## Drosophila melanogaster Dmel\CG4186 Coiled-coil-helix-coiled-coil-helix domain-containing protein 7

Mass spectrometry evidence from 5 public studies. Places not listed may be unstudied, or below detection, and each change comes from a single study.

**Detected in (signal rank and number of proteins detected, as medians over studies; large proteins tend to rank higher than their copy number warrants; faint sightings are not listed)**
whole body | #2300 of 4300 (2 studies, 1200 to 3500)
larva | #3000 of 5100 (2 studies, 2500 to 3400)
prepupa | #4000 of 6900 (1 study)

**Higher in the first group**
whole third instar Drosophila melanogaster larvae | heterozygous dilp1 mutation vs mtDNA mutator alone | 1.7-fold (n=4)

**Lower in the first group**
indirect flight muscles of adult Drosophila melanogaster | salm knockdown vs wild type | 1.7-fold (n=2)

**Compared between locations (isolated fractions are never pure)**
Drosophila melanogaster | jump muscle vs flight muscle | 2.7-fold lower (n=2)